Mus musculus Wdr41 WD repeat-containing protein 41

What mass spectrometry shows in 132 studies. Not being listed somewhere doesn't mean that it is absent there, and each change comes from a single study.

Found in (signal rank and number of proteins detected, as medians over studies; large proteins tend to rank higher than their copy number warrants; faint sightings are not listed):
  N9 microglia [#2000 of 6300 (1 study)]
  synovial fluid cells [#1800 of 3100 (1 study)]
  NSC-34 cells [#2600 of 6300 (1 study)]
  cortical astrocytes [#2700 of 6500 (1 study)]
  BV-2 cells [#3100 of 8100 (1 study)]
  round spermatids [#2800 of 6100 (2 studies, 2400 to 3200)]
  cerebellum [#2700 of 5700 (2 studies, 1700 to 3700)]
  hypothalamus [#3000 of 7100 (3 studies, 2900 to 3600)]
  mini-oocytes [#2800 of 6000 (1 study)]
  osteoclasts [#2100 of 3400 (1 study)]
  thalamus [#3400 of 8800 (1 study)]
  bone marrow-derived macrophages [#2900 of 6300 (5 studies, 2400 to 4400)]
  ovary [#2900 of 5900 (1 study)]
  retinal progenitor cells [#2700 of 4700 (1 study)]
  corpus callosum [#2600 of 4500 (1 study)]
  heart [#2800 of 4900 (2 studies, 2700 to 2900)]
  IMG microglial cells [#3600 of 7700 (2 studies, 2800 to 4400)]
  brain [#3400 of 6600 (19 studies, middle half 2800 to 4000)]
  cerebral cortex [#3500 of 6900 (6 studies, 2800 to 4100)]
  striatum [#3900 of 8300 (2 studies)]
  cultured microglia [#3600 of 7000 (1 study)]
  prefrontal cortex [#3200 of 5600 (4 studies, 2800 to 4300)]
  pancreatic islets [#4000 of 8400 (3 studies, 3500 to 4100)]
  RAW264.7 cells [#3400 of 6200 (1 study)]
  immortalized bone marrow-derived macrophages [#3200 of 5400 (2 studies, 2900 to 3500)]
  hippocampus [#3400 of 6200 (14 studies, middle half 3000 to 3800)]
  heart left ventricle [#3200 of 5100 (1 study)]
  spinal cord macrophages [#4100 of 8400 (1 study)]
  microglia [#3900 of 7200 (4 studies, 3600 to 6600)]
  dentate gyrus [#3200 of 4700 (1 study)]
  Hepa 1-6 cells [#4100 of 7800 (1 study)]
  testis [#4400 of 8600 (3 studies, 3300 to 5300)]
  gonadal white adipocytes [#4100 of 7600 (1 study)]
  preosteoclasts [#3600 of 5600 (1 study)]
  visceral adipose tissue [#3800 of 6400 (2 studies, 2700 to 5000)]
  blood myeloid cells [#3700 of 6000 (1 study)]
  MutuDC cells [#3900 of 6400 (1 study)]
  MH22a cells [#3800 of 6300 (1 study)]
  B16 cells [#3600 of 5600 (1 study)]
  nucleus accumbens [#3600 of 5400 (1 study)]
  lung [#4400 of 7900 (1 study)]
  J774A.1 cells [#3800 of 5900 (1 study)]
  forebrain [#4300 of 7600 (1 study)]
  primary neurons [#4700 of 9200 (1 study)]
  CD8+ T cells [#4400 of 7700 (3 studies, 4200 to 5200)]
  spleen [#4700 of 8700 (2 studies, 3100 to 6300)]
  gonadal adipose tissue [#4100 of 6400 (1 study)]
  retina [#4500 of 7500 (2 studies, 3500 to 5400)]
  embryo head [#4500 of 7400 (1 study)]
  diaphragm [#4100 of 6100 (1 study)]
  peritoneal macrophages [#4300 of 6800 (1 study)]
  embryonic fibroblasts [#5000 of 8800 (3 studies, 2900 to 5500)]
  spermatocytes [#4400 of 7000 (1 study)]
  hippocampal neurons [#4600 of 7300 (2 studies, 4300 to 4800)]
  splenic red pulp macrophages [#4300 of 6400 (1 study)]
  brown adipose tissue [#4500 of 7000 (2 studies, 4100 to 4800)]
  subcutaneous adipose tissue [#5000 of 8700 (1 study)]
  adipose tissue [#4400 of 6500 (1 study)]
  liver [#4900 of 7900 (7 studies, 1500 to 7200)]
  liver sinusoidal endothelial cells [#4500 of 6500 (1 study)]
  stomach [#4900 of 7700 (1 study)]
  cortical neurons [#5100 of 7700 (2 studies, 4100 to 6000)]
  ML-1 cells [#4800 of 7000 (1 study)]
  spermatogonia [#5000 of 7300 (1 study)]
  colon epithelial cells [#5300 of 7700 (1 study)]
  MIN6 cells [#5600 of 8300 (1 study)]
  colon [#6200 of 9400 (2 studies, 6100 to 6200)]
  glomeruli [#6600 of 9700 (1 study)]
  kidney [#7200 of 11000 (1 study)]

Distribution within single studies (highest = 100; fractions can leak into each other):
  BV-2 cells 100, cultured microglia 60, microglia 39
  dorsal spinal cord 100, paw skin 66, sciatic nerve 47, dorsal root ganglion 41

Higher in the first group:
  cytoplasmic fraction of bone marrow cells from INR leukemic mice co-cultured with bone marrow endothelial cells; Compound 27 Elovl1 inhibitor (5 days) vs vehicle: 1.6x (n=3)
  membrane fraction of bone marrow cells from INR leukemic mice co-cultured with bone marrow endothelial cells; Compound 27 Elovl1 inhibitor (7 days) vs vehicle: 1.7x (n=3)
  decellularized extracellular matrix of colon from mice; DSS colitis day 10 vs healthy: 2.3x (n=5)
  cytoplasmic fraction of livers from 3-month-old C57BL/6 mice; hepatocyte-specific Atg7 knockout vs control: 2.4x
  cytoplasmic fraction of livers from 3-month-old C57BL/6 mice; hepatocyte Atg7 knockout with p62 S351A vs control: 2.3x
  cultured primary mouse mast cells; IgE, IL-4 and IL-33 vs untreated: 1.9x (n=4)
  allograft tumors of mouse melanoma cells grown in C57BL/6 mice; Ndufs4 knockout vs non-targeting control: 1.6x (n=4)
  right ventricle of mice; Pkp2 conditional knockout vs control: 1.5x (n=5)
  sorted male germ cells from mouse testis; early pachytene vs zygotene spermatocytes: 1.5x (n=3)

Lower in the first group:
  B cells purified from lymph nodes of adult C57BL/6 mice; anti-CD40 (40 h) vs naive: 2.1x (n=3)
  B cells purified from lymph nodes of adult C57BL/6 mice; anti-IgM + anti-CD40 (40 h) vs naive: 2x (n=3)
  B cells purified from lymph nodes of adult C57BL/6 mice; anti-IgM + anti-CD40 + IL-4 (40 h) vs naive: 2.6x (n=3)
  B cells purified from lymph nodes of adult C57BL/6 mice; anti-IgM + IL-4 (40 h) vs naive: 2.5x (n=3)
  heart tissue of mice; heterozygous Chchd10 mutant knock-in vs wild type: 1.6x (n=4)
  NP-40 soluble fraction of left ventricles of 14-17 week old mice; Rbm20 P635L knock-in vs wild type: 1.4x (n=6)
  NP-40 soluble fraction of left ventricles of 14-17 week old mice; Rbm20 R636Q knock-in vs wild type: 1.4x (n=6)
  mouse oocytes and preimplantation embryos; late 1-cell embryo vs MII oocyte: quantified only in MII oocyte (n=3)
  sorted male germ cells from mouse testis; round spermatids vs late diplotene spermatocytes: 1.8x (n=3)

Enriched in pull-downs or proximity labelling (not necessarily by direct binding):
  anti-HA pull-downs from immortalized mouse embryonic fibroblasts; LysoTag lysosome IP vs mock IP, VPS35 D620N: quantified only in D620N lysosome IP (n=6)

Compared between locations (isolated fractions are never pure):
  Mus musculus; isolated brain endothelial cells vs full brain tissue: 7.7x lower (n=4)
  Mus musculus; cTECs vs mTECs: 1.4x lower (n=3)
  Mus musculus; dorsal spinal cord vs dorsal root ganglia: 2.4x higher (n=6)
  Mus musculus; kidney vs brain: 2.3x lower (n=2)
  Mus musculus; liver vs brain: 2.4x lower (n=2)
  mouse neural stem cells; nucleus vs whole cell input: 2.8x lower (n=4)